== Streptomyces coelicolor SCO3791 VWFA domain-containing protein ==

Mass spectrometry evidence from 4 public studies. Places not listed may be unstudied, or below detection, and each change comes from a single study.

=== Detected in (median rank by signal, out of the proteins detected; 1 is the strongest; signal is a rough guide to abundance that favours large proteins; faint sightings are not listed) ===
  cultured cells [rank 1000 of 1900 (4 studies, 520 to 1200)]

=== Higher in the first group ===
  strain 8H1B vs wild type, in Streptomyces coelicolor colonies grown on SFM agar: 1.8-fold (n=3)
  strain 9H1B vs wild type, in Streptomyces coelicolor colonies grown on SFM agar: 1.8-fold (n=3)
  atrA overexpression vs empty vector, both in scbA deletion strain, 27 h, in Streptomyces coelicolor A3(2) scbA deletion strains grown on solid 79NG medium: 1.9-fold (n=3)